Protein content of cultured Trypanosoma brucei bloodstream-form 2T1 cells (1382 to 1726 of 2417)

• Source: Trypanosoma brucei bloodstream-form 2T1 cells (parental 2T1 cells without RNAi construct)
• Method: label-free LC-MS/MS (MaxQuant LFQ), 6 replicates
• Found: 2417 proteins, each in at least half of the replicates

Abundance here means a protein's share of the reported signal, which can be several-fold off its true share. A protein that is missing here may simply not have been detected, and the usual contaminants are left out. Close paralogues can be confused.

Rank	Gene	Protein	Share (ppm)	Found in
1382	Tb927.11.11210	paraflagellar rod component, putative	82	6/6
1383	Tb927.8.6330	WD domain, G-beta repeat/PFU (PLAA family ubiquitin binding), putative	82	6/6
1384	Tb927.11.6250	mitochondrial ATP synthase subunit ATPTB3	82	6/6
1385	Tb927.9.1960	nitrilase, putative	82	6/6
1386	Tb927.8.5290	WW domain containing protein, putative	82	6/6
1387	Tb927.9.5220	conserved protein	82	4/6
1388	Tb927.4.5310	Repressor of differentiation kinase 2	81	6/6
1389	Tb927.2.5030	transcription elongation factor SPT5, putative	81	6/6
1390	Tb927.8.1230	hypothetical protein, conserved	81	6/6
1391	Tb927.6.4180	FUN14 family, putative	81	6/6
1392	Tb927.8.7490	symplekin	81	6/6
1393	Tb927.10.5860	hypothetical protein, conserved	81	5/6
1394	Tb927.5.1250	GAF domain/TIP41-like family, putative	81	6/6
1395	Tb927.10.1250	Aminoacyl-tRNA editing domain containing protein, putative	81	6/6
1396	Tb927.9.4080	Stumpy formation signalling pathway protein, putative	81	6/6
1397	Tb927.10.15360	hypothetical protein, conserved	81	6/6
1398	Tb927.3.3540	Nucleoporin NUP53b	81	5/6
1399	Tb927.7.4760	hypothetical protein, conserved	81	6/6
1400	Tb927.11.16740	chaperone protein DnaJ, putative	80	6/6
1401	Tb927.11.11435	dynein light chain type 1, putative	80	6/6
1402	Tb927.10.13950	tubulin-specific chaperone, putative	80	6/6
1403	Tb927.9.15490	ADP-ribosylation factor GTPase activating protein, putative	80	5/6
1404	Tb927.10.3760	vacuolar ATP synthase subunit d, putative	80	6/6
1405	Tb927.10.210	GPI transamidase component GAA1	80	5/6
1406	Tb927.4.4660	Protein of unknown function DUF84, putative	80	6/6
1407	Tb927.4.380	WD domain, G-beta repeat, putative	80	6/6
1408	Tb11.v5.0616	paraflagellar rod protein, putative	80	6/6
1409	Tb927.10.8170	Nucleoporin NUP144	80	6/6
1410	Tb927.11.2230	carnitine O-acetyltransferase, putative	80	6/6
1411	Tb927.7.6290	kinesin, putative	80	6/6
1412	Tb927.9.4390	DNA-damage inducible protein DDI1-like protein	80	6/6
1413	Tb927.7.6770	Acyl CoA binding protein, putative	80	6/6
1414	Tb927.5.2770	SET domain protein 15	80	6/6
1415	Tb927.9.6940	DNA topoisomerase type IB small subunit	79	6/6
1416	Tb927.6.3630	Sphingosine-1-phosphate lyase	79	5/6
1417	Tb927.11.9100	Domain of unknown function (DUF4586), putative	79	6/6
1418	Tb927.2.4060	Dynein intermediate chain 138	79	6/6
1419	Tb927.10.5450	ISWI complex protein	79	6/6
1420	Tb927.3.3110	Condensin complex subunit 3, putative	79	4/6
1421	Tb927.3.2220	eukaryotic translation initiation factor 3 subunit j	79	6/6
1422	Tb927.10.5880	Cytoskeleton-associated protein 67 kDa	79	6/6
1423	Tb927.10.4000	methylglutaconyl-CoA hydratase, mitochondrial precursor, putative	79	6/6
1424	Tb927.10.5680	procyclin-associated gene 1 (PAG1) protein, putative	79	6/6
1425	Tb927.11.14590	G5-interacting protein	79	6/6
1426	Tb927.11.1210	Domain of unknown function (DUF4470)/Domain of unknown function (DUF4471), putative	79	6/6
1427	Tb927.3.1740	hypothetical protein, conserved	78	6/6
1428	Tb927.2.1700	Enriched in surface-labeled proteome protein 10	78	6/6
1429	Tb927.10.8780	AAA domain containing protein, putative	78	6/6
1430	Tb927.4.920	TPR repeat, putative	78	6/6
1431	Tb927.5.2890	AAA domain (dynein-related subfamily)/von Willebrand factor type A domain containing protein, putative	78	6/6
1432	Tb927.7.1310	cilia- and flagella-associated protein 61, putative	78	6/6
1433	Tb927.9.13970	NUFIP body protein 2	78	6/6
1434	Tb927.5.4390	hypothetical protein, conserved	77	5/6
1435	Tb927.11.4420	hypothetical protein, conserved	77	6/6
1436	Tb927.11.5960	hypothetical protein, conserved	77	5/6
1437	Tb927.3.4660	WD domain, G-beta repeat, putative	77	6/6
1438	Tb927.2.1890	E2-like ubiquitin-conjugation enzyme	77	6/6
1439	Tb927.8.2550	mitochondrial DNA primase	77	6/6
1440	Tb927.8.5780	phosphatase of regenerating liver-type phosphatase, putative	77	4/6
1441	Tb927.11.10800	Domain of unknown function (DUF4496), putative	77	6/6
1442	Tb927.10.3500	splicing factor u2af 65 kda subunit	77	6/6
1443	Tb927.8.3630	folate transporter 2	77	6/6
1444	Tb927.4.660	hypothetical protein, conserved	77	6/6
1445	Tb927.10.5230	ADP-ribosylation factor-like protein 13, putative	76	6/6
1446	Tb927.8.7450	myosin heavy chain kinase A, putative	76	6/6
1447	Tb927.3.5430	hypothetical protein, conserved	76	6/6
1448	Tb927.4.2300	hypothetical protein, conserved	76	6/6
1449	Tb927.3.1280	NPL4 family, putative	76	5/6
1450	Tb927.8.1860	pitrilysin-like metalloprotease	76	6/6
1451	Tb927.3.1670	Cilia- and flagella-associated protein 251, putative	76	6/6
1452	Tb927.4.4490	multidrug resistance protein E	76	6/6
1453	Tb927.6.3120	chaperone protein DnaJ, putative	76	5/6
1454	Tb927.11.9910	Domain of unknown function (DUF3846)/TPR repeat, putative	76	6/6
1455	Tb927.10.14950	Zinc finger CCCH domain-containing protein 40	76	6/6
1456	Tb927.11.2770	hypothetical protein, conserved	76	5/6
1457	Tb927.11.1960	leucine-rich repeat protein (LRRP), putative	76	6/6
1458	Tb927.10.1230	Enriched in surface-labeled proteome protein 23	76	6/6
1459	Tb927.3.4970	hypothetical protein, conserved	76	6/6
1460	Tb927.11.15430	U5 small nuclear ribonucleoprotein component, putative	76	6/6
1461	Tb927.9.4420	Beat-regulation protein	76	6/6
1462	Tb927.11.4170	kinetoplastid-specific dual specificity phosphatase, putative	76	6/6
1463	Tb927.1.5000	Uncharacterized protein	75	4/6
1464	Tb927.11.530	RNA-binding protein, putative	75	5/6
1465	Tb927.9.1350	hypothetical protein, conserved	75	6/6
1466	Tb927.11.13670	hypothetical protein, conserved	75	6/6
1467	Tb927.10.5630	hypothetical protein, conserved	75	6/6
1468	Tb927.3.3850	COPII coat assembly protein sec16	75	6/6
1469	Tb927.11.4320	Uncharacterized ACR, COG1678, putative	75	6/6
1470	Tb927.8.8030	emp24/gp25L/p24 family/GOLD, putative	75	5/6
1471	Tb927.10.10630	hypothetical protein, conserved	75	6/6
1472	Tb927.8.2120	hypothetical protein, conserved	75	6/6
1473	Tb927.2.4130	enoyl-CoA hydratase/Enoyl-CoA isomerase/3-hydroxyacyl-CoA dehydrogenase, putative	75	6/6
1474	Tb927.11.10430	dynein regulatory complex protein 9, putative	74	6/6
1475	Tb927.11.5370	hypothetical protein, conserved	74	6/6
1476	Tb927.4.5200	Nucleoporin NUP62	74	5/6
1477	Tb927.11.11140	hypothetical protein	74	6/6
1478	Tb927.8.3870	Nucleolar protein 127	74	6/6
1479	Tb927.11.9780	Nucleoporin NUP119	74	6/6
1480	Tb927.8.4150	rhomboid-like protein	74	6/6
1481	Tb927.4.1600	AAA domain containing protein, putative	74	6/6
1482	Tb927.5.3920	Peroxisome biogenesis factor 6	74	6/6
1483	Tb927.11.1670	cysteine desulfurase	74	6/6
1484	Tb927.7.2260	SEP domain containing protein, putative	74	6/6
1485	Tb927.4.2750	hypothetical protein, conserved	74	5/6
1486	Tb927.9.11050	4E-interacting protein, putative	73	6/6
1487	Tb927.7.3540	hypothetical protein, conserved	73	5/6
1488	Tb927.10.6670	dynein light chain, putative	73	4/6
1489	Tb927.9.5440	actin, putative	73	6/6
1490	Tb927.9.4040	nicotinamidase, putative	73	6/6
1491	Tb927.11.14460	ADP-ribosylation factor GTPase activating protein 1, putative	73	5/6
1492	Tb927.1.420	retrotransposon hot spot protein 5 (RHS5), putative	73	5/6
1493	Tb927.7.2790	Component of motile flagella 10	73	6/6
1494	Tb927.1.3300	Myotubularin-related protein, putative	73	6/6
1495	Tb927.3.5420	protein transport protein Sec24	73	6/6
1496	Tb927.9.5520	ubiquitin carboxyl-terminal hydrolase, putative	73	6/6
1497	Tb927.6.3640	zinc finger of C3HC4-type, RING/B-box zinc finger, putative	73	6/6
1498	Tb927.7.4390	threonine synthase, putative	73	3/6
1499	Tb927.1.860	ER membrane protein complex subunit 10	73	6/6
1500	Tb927.8.6980	Flagellum attachment zone protein 14	73	6/6
1501	Tb927.10.16190	procyclic-enriched flagellar receptor adenylate cyclase 2	73	5/6
1502	Tb927.5.500	hypothetical protein, conserved	73	6/6
1503	Tb927.11.6790	Nucleolar protein 89	73	6/6
1504	Tb927.5.2700	otubain cysteine peptidase, Clan CA, family C65, putative	73	5/6
1505	Tb927.11.1820	translation initiation factor eIF2B delta subunit, putative	73	6/6
1506	Tb927.11.9670	aminomethyltransferase, mitochondrial, putative	73	6/6
1507	Tb927.6.1730	hypothetical protein, conserved	72	6/6
1508	Tb927.10.14570	kinesin motor domain containing protein, putative	72	6/6
1509	Tb927.7.760	hypothetical protein, conserved	72	6/6
1510	Tb927.9.7180	adenosine monophosphate deaminase, putative	72	6/6
1511	Tb927.8.4610	Ras-related protein RabX1	72	6/6
1512	Tb927.7.5560	glucosamine-fructose-6-phosphate aminotransferase, putative	72	6/6
1513	Tb927.11.1110	calpain, putative	72	6/6
1514	Tb927.11.1270	mitochondrial ATP synthase subunit ATPTB6	72	6/6
1515	Tb927.7.2440	pyrroline-5-carboxylate reductase, putative	72	4/6
1516	Tb927.8.2380	ABC transporter, putative	72	6/6
1517	Tb927.9.4200	fatty acyl CoA synthetase 2	72	6/6
1518	Tb927.10.8650	ran binding protein, putative	72	6/6
1519	Tb927.11.3300	Spindle assembly abnormal 4	72	6/6
1520	Tb927.8.5070	hypothetical protein, conserved	72	5/6
1521	Tb06.3A7.960	hypothetical protein	72	5/6
1522	Tb927.11.10010	vacuolar sorting-associated protein-like, putative	72	6/6
1523	Tb927.5.2720	zinc finger protein ZPR1	71	6/6
1524	Tb927.7.3700	hypothetical protein, conserved	71	6/6
1525	Tb927.8.4640	cAMP response protein 9	71	5/6
1526	Tb927.8.1940	endosomal integral membrane protein, putative	71	6/6
1527	Tb927.2.3320	65 kDa invariant surface glycoprotein	71	6/6
1528	Tb927.8.4450	RNA-binding protein, putative	71	6/6
1529	Tb927.3.3280	vacuolar protein sorting-associated protein 4, putative	71	6/6
1530	Tb927.3.4270	hypothetical protein, conserved	71	6/6
1531	Tb927.9.14220	metacaspase 5, putative	70	6/6
1532	Tb927.9.12360	RNA-binding protein, putative	70	6/6
1533	Tb927.10.9640	hypothetical protein, conserved	70	6/6
1534	Tb927.8.4820	eukaryotic translation initiation factor 4 gamma 3	70	6/6
1535	Tb927.4.2760	Protein of unknown function (DUF3808), putative	70	5/6
1536	Tb927.11.3130	glycosomal transporter (GAT2)	70	6/6
1537	Tb927.11.10260	Peroxin 3, putative	70	6/6
1538	Tb927.9.13240	hypothetical protein, conserved	70	5/6
1539	Tb927.10.14320	Flagellum attachment zone protein 9	70	6/6
1540	Tb927.11.12060	Peroxisomal biogenesis factor 11 (PEX11), putative	70	6/6
1541	Tb927.4.600	Alpha/beta hydrolase family, putative	70	6/6
1542	Tb927.1.4760	Vacuolar sorting protein 39 domain 1/Vacuolar sorting protein 39 domain 2, putative	70	4/6
1543	Tb927.10.1890	cysteine peptidase, Clan CA, family C2, putative	69	6/6
1544	Tb927.10.12240	3-ketoacyl-CoA reductase, putative	69	6/6
1545	Tb927.4.2350	twinfilin	69	6/6
1546	Tb927.6.4760	T-complex protein 11, putative	69	6/6
1547	Tb927.2.4110	Mitochondrial-processing peptidase subunit alpha	69	6/6
1548	Tb927.6.3870	RNA-binding protein, putative	69	5/6
1549	Tb927.8.2210	pteridine reductase 1	69	4/6
1550	Tb927.4.1610	Tripartite attachment complex 40	69	6/6
1551	Tb927.7.900	hypothetical protein, conserved	68	6/6
1552	Tb927.7.180	Trypanosomal VSG domain containing protein, putative	68	6/6
1553	Tb927.11.8140	ER lumen retaining receptor protein, putative	68	5/6
1554	Tb927.3.740	ZFP family member, putative	68	6/6
1555	Tb927.7.6670	hypothetical protein, conserved	68	6/6
1556	Tb927.3.3670	Triple RNA binding domain protein 3	68	6/6
1557	Tb927.11.14610	procyclin-associated gene 4 (PAG4) protein, putative	68	4/6
1558	Tb927.10.13450	hypothetical protein, conserved	68	6/6
1559	Tb927.11.11380	SUMO-interacting motif-containing protein	68	6/6
1560	CFAP44	Cilia- and flagella-associated protein 44	68	6/6
1561	Tb927.10.4900	TPR-repeat-containing chaperone protein DNAJ, putative	68	6/6
1562	Tb927.9.12830	hypothetical protein, conserved	68	6/6
1563	Tb927.8.6080	Glycerophosphoryl diester phosphodiesterase family, putative	68	6/6
1564	Tb927.11.8120	protein transport protein SEC13, putative	68	5/6
1565	Tb927.9.12170	leucine-rich repeat protein (LRRP), putative	68	6/6
1566	Tb927.11.320	dynein light chain 1, putative	68	6/6
1567	Tb927.6.2440	Mo25-like, putative	67	5/6
1568	Tb927.5.1230	hypothetical protein, conserved	67	6/6
1569	Tb927.11.630	RNA polymerase I second largest subunit	67	6/6
1570	Tb927.8.4910	hypothetical protein, conserved	67	3/6
1571	Tb927.11.370	repressor activator protein 1	67	6/6
1572	Tb927.7.1790	Adenine phosphoribosyltransferase, putative	67	4/6
1573	Tb927.10.2270	vacuolar protein sorting-associated protein 35, putative	67	6/6
1574	Tb927.8.5060	ADP-ribosylation factor-like protein 6	67	6/6
1575	Tb927.10.8600	Vps54-like protein, putative	67	4/6
1576	Tb927.11.2140	cyclic nucleotide-binding domain containing protein, putative	67	6/6
1577	Tb927.11.2950	Nucleoporin NUP89	67	6/6
1578	Tb927.10.14610	leucine-rich repeat protein (LRRP), putative	67	6/6
1579	Tb927.5.2140	regulator of nonsense transcripts 1	67	6/6
1580	Tb927.4.5000	Flagellum attachment zone protein 28	67	6/6
1581	Tb927.10.4270	coatomer subunit zeta, putative	67	6/6
1582	Tb927.7.2950	ATPase family associated with various cellular activities (AAA), putative	67	6/6
1583	Tb927.8.5630	dihydroorotase, putative	67	6/6
1584	Tb927.11.7213	Endoplasmic Reticulum-Golgi Intermediate Compartment (ERGIC)/Endoplasmic reticulum vesicle transporter, putative	67	6/6
1585	Tb927.10.3010	hook complex protein, conserved	67	6/6
1586	Tb927.11.16610	zinc-finger of a C2HC-type, putative	67	6/6
1587	Tb11.v5.0578	Plasma-membrane choline transporter, putative	67	6/6
1588	Tb927.8.2620	SUMO-interacting motif-containing protein	67	5/6
1589	Tb927.1.4500	SNARE associated Golgi protein, putative	66	6/6
1590	Tb927.7.5570	cell cycle associated protein MOB1-A	66	6/6
1591	Tb927.6.2940	phosphopantothenoylcysteine decarboxylase, putative	66	6/6
1592	Tb927.10.6610	chaperone protein DnaJ, putative	66	6/6
1593	Tb927.10.6820	hypothetical protein, conserved	66	6/6
1594	Tb927.9.3760	Nucleoporin GLE2	66	6/6
1595	Tb927.11.2380	phosphoglycerate kinase, putative	66	6/6
1596	Tb927.5.2270	Component of motile flagella 44	66	6/6
1597	Tb927.10.13960	paralyzed flagella protein 20	66	5/6
1598	Tb927.9.3400	endo-beta-N-acetylglucosaminidase, putative	66	6/6
1599	Tb927.9.8200	Pescadillo N-terminus/BRCA1 C Terminus (BRCT) domain containing protein, putative	66	6/6
1600	Tb927.11.7550	hypothetical protein, conserved	66	4/6
1601	Tb927.7.3880	Basal body protein	66	6/6
1602	Tb927.10.5690	procyclin-associated gene 2 (PAG2) protein, putative	66	6/6
1603	Tb927.10.14000	aconitase	66	6/6
1604	Tb927.9.6450	peroxisomal membrane protein (Pex16), putative	65	6/6
1605	Tb927.8.3660	protein transport protein SEC23	65	6/6
1606	Tb927.11.10220	hypothetical protein, conserved	65	6/6
1607	Tb927.11.12500	hypothetical protein, conserved	65	6/6
1608	Tb927.4.4130	Flagellar-associated protein 59, putative	65	6/6
1609	Tb927.2.1810	chromatin-remodeling complex atpase chain iswi	65	6/6
1610	Tb927.10.5990	Centrosomal protein of 57 kDa, putative	65	5/6
1611	Tb927.10.12130	Ubiquitin family, putative	65	6/6
1612	Tb927.7.4870	EF-hand domain pair, putative	65	6/6
1613	Tb927.3.2440	AGC essential kinase 1	65	6/6
1614	Tb927.10.11140	hypothetical protein, conserved	65	6/6
1615	Tb927.6.4610	Ankyrin repeats (3 copies), putative	64	6/6
1616	Tb927.11.6280	pyruvate phosphate dikinase	64	5/6
1617	Tb927.9.9230	hypothetical protein, conserved	64	6/6
1618	Tb927.1.4180	leucine-rich repeat protein (LRRP), putative	64	6/6
1619	Tb927.8.5140	diacylglycerol kinase, putative	64	6/6
1620	Tb927.11.13360	AAA ATPase, putative	64	6/6
1621	Tb927.9.1600	hypothetical protein, conserved	64	6/6
1622	Tb927.6.2930	ATPase family associated with various cellular activities (AAA), putative	64	6/6
1623	Tb927.5.1940	hypothetical protein, conserved	64	6/6
1624	Tb927.11.1290	hypothetical protein, conserved	64	6/6
1625	Tb927.7.1100	hypothetical protein, conserved	64	6/6
1626	Tb927.6.1900	essential nuclear protein 1, putative	64	6/6
1627	Tb927.11.16890	Tetratricopeptide-like helical domain containing protein	64	6/6
1628	Tb927.8.3800	guanosine diphosphatase, putative	64	6/6
1629	Tb927.11.1680	vesicular-fusion protein SEC18, putative	64	6/6
1630	Tb927.11.6050	Flagellar-associated PapD-like, putative	64	6/6
1631	Tb927.11.15040	Chaperonin HSP60, mitochondrial	64	5/6
1632	Tb927.10.14340	hypothetical protein, conserved	63	4/6
1633	Tb927.3.5320	UBX domain-containing protein	63	6/6
1634	Tb927.10.9830	mitochondrial ATP synthase subunit ATPTB4	63	6/6
1635	Tb927.9.2760	EB1-like C-terminal motif containing protein, putative	63	6/6
1636	Tb927.3.4260	Acetyl-CoA hydrolase	63	6/6
1637	Tb927.2.1850	Tetratricopeptide repeat, putative	63	6/6
1638	Tb927.10.4740	nucleolar RNA-binding protein, putative	63	5/6
1639	Tb927.4.5130	KH domain/Domain of unknown function (DUF1771)/Smr domain containing protein, putative	63	6/6
1640	Tb927.5.3510	structural maintenance of chromosome 3 , putative	63	6/6
1641	Tb927.8.6270	hypothetical protein, conserved	63	6/6
1642	Tb927.1.3050	tRNA (Uracil-5-)-methyltransferase, putative	63	6/6
1643	Tb927.9.8520	hypothetical protein, conserved	63	5/6
1644	Tb927.7.7320	hypothetical protein, conserved	63	6/6
1645	Tb927.3.3830	hypothetical protein, conserved	63	5/6
1646	Tb927.10.9330	hypothetical protein, conserved	62	5/6
1647	Tb927.11.15730	cyclic nucleotide-binding domain containing protein, putative	62	5/6
1648	Tb927.10.15710	mitochondrial carrier protein	62	6/6
1649	Tb927.9.11850	structural maintenance of chromosome 1, putative	62	6/6
1650	Tb927.10.6810	guanylate kinase, putative	62	5/6
1651	Tb927.7.7520	receptor-type adenylate cyclase GRESAG 4, putative	62	6/6
1652	Tb927.11.14750	PSP1 C-terminal conserved region, putative	62	6/6
1653	Tb927.11.14960	pumilio/PUF RNA binding protein 7, putative	62	6/6
1654	Tb927.11.2790	Cilia- and flagella-associated protein 91, putative	62	6/6
1655	Tb927.4.3040	Enriched in surface-labeled proteome protein 11	62	6/6
1656	Tb927.11.9880	Protein of unknown function (DUF2009), putative	62	6/6
1657	Tb927.1.4690	Protein arginine N-methyltransferase 1 catalytic subunit	62	6/6
1658	Tb927.5.1120	Phage tail fibre repeat, putative	62	6/6
1659	Tb927.11.2840	magnesium-dependent phosphatase-1/HAD phosphatase, family IIIC, putative	61	6/6
1660	Tb927.11.15990	Nucleoporin NUP109	61	6/6
1661	Tb927.11.6710	predicted tetratricopeptide repeat (TPR) protein	61	6/6
1662	Tb927.10.14730	chaperone protein DnaJ, putative	61	5/6
1663	Tb927.3.1240	Serine/threonine-protein phosphatase 2A, putative	61	6/6
1664	Tb927.7.2450	SUMO-interacting motif-containing protein	61	5/6
1665	Tb927.11.4540	Nucleoporin NUP48	61	5/6
1666	Tb927.8.7940	receptor-type adenylate cyclase GRESAG 4, putative	61	5/6
1667	Tb927.8.5230	peptidyl-prolyl cis-trans isomerase, putative	61	5/6
1668	Tb927.7.2970	ATP-dependent DEAD/H RNA helicase, putative	61	4/6
1669	Tb927.4.2240	Aminotransferase class IV, putative	61	6/6
1670	Tb927.3.4420	hypothetical protein, conserved	61	4/6
1671	Tb927.7.2070	heat shock protein DNAJ, putative	60	6/6
1672	Tb927.8.5090	DNA-directed RNA polymerase I largest subunit	60	6/6
1673	Tb927.5.3900	Galactose oxidase, central domain/Domain of unknown function (DUF4110), putative	60	5/6
1674	Tb927.11.12480	Kinetochore interacting phosphatase 7	60	6/6
1675	Tb927.10.1210	katanin, putative	60	6/6
1676	Tb927.11.5850	RNA-binding protein 38, putative	60	6/6
1677	Tb927.8.8230	amino acid transporter, putative	60	5/6
1678	Tb927.10.1520	ras-related protein Rab21, putative	60	6/6
1679	Tb927.11.7890	zinc finger CCCH domain containing protein 44	60	6/6
1680	Tb927.10.1970	CHAT domain containing protein, putative	60	6/6
1681	Tb927.7.6980	Mono-functional DNA-alkylating methyl methanesulfonate N-term/CPSF A subunit region, putative	60	6/6
1682	Tb927.11.10620	hypothetical protein, conserved	60	5/6
1683	Tb927.6.1870	Eukaryotic translation initiation factor 4E-4	60	6/6
1684	Tb927.7.650	Nucleolar protein 105	60	5/6
1685	Tb927.11.3360	Component of motile flagella 22	60	6/6
1686	Tb927.10.7020	acid phosphatase, putative	60	6/6
1687	Tb927.11.2110	Snf7, putative	60	5/6
1688	Tb927.5.3250	hypothetical protein, conserved	59	6/6
1689	Tb927.10.9700	Flagellum attachment zone protein 22	59	6/6
1690	Tb927.10.6840	hypothetical protein, conserved	59	6/6
1691	Tb927.8.5030	transport protein particle (TRAPP) component, Bet3, putative	59	4/6
1692	Tb927.10.6630	ATP-dependent RNA helicase DBP2A, putative	59	6/6
1693	Tb927.8.2290	hypothetical protein, conserved	59	6/6
1694	Tb927.1.2580	exosome-associated protein 1	59	6/6
1695	Tb927.11.8210	RAD50 DNA repair-like protein	59	6/6
1696	Tb927.11.9050	p21-C-terminal region-binding protein, putative	59	6/6
1697	Tb927.3.2090	Xaa-Pro aminopeptidase, putative	59	6/6
1698	Tb927.3.5070	hypothetical protein, conserved	59	5/6
1699	Tb927.10.8900	choline/ethanolamine phosphotransferase (CEPT)	59	6/6
1700	Tb927.11.4950	hypothetical protein, conserved	59	6/6
1701	Tb927.8.6230	hypothetical protein, conserved	59	6/6
1702	Tb927.10.7120	hypothetical protein, conserved	59	4/6
1703	Tb927.6.3890	replication factor C, subunit 2, putative	59	6/6
1704	Tb927.10.10370	hypothetical protein, conserved	59	6/6
1705	Tb927.7.6280	Domain of unknown function (DUF3508), putative	59	6/6
1706	Tb927.3.1210	protein transport protein Sec24	59	6/6
1707	Tb927.7.6620	Probable N6-adenine methyltransferase, putative	58	6/6
1708	Tb927.6.620	hypothetical protein, conserved	58	6/6
1709	Tb927.11.2860	hypothetical protein, conserved	58	5/6
1710	Tb927.11.1230	hypothetical protein, conserved	58	5/6
1711	Tb927.8.1945	hypothetical protein	58	6/6
1712	Tb927.10.7740	protein transport protein SEC23	58	5/6
1713	Tb927.11.14210	conserved protein	58	6/6
1714	Tb927.11.190	elongation factor, putative	58	6/6
1715	Tb927.2.3080	cytochrome b5-dependent oleate desaturase	58	6/6
1716	Tb927.2.4530	hypothetical protein, conserved	58	5/6
1717	Tb927.6.2230	RGG protein	58	6/6
1718	Tb927.1.1340	Quinonprotein alcohol dehydrogenase-like protein, putative	58	5/6
1719	Tb927.11.11260	hypothetical protein, conserved	58	5/6
1720	Tb927.7.3070	UAA transporter family, putative	58	5/6
1721	Tb927.9.11140	hypothetical protein, conserved	58	6/6
1722	Tb927.11.5040	leucine-rich repeat protein (LRRP), putative	58	6/6
1723	Tb927.3.980	hypothetical protein, conserved	58	6/6
1724	Tb927.9.8190	hypothetical protein, conserved	58	6/6
1725	Tb927.9.14470	ubiquitin carboxyl-terminal hydrolase, putative	57	6/6
1726	Tb927.10.2610	Domain of unknown function (DUF1935), putative	57	6/6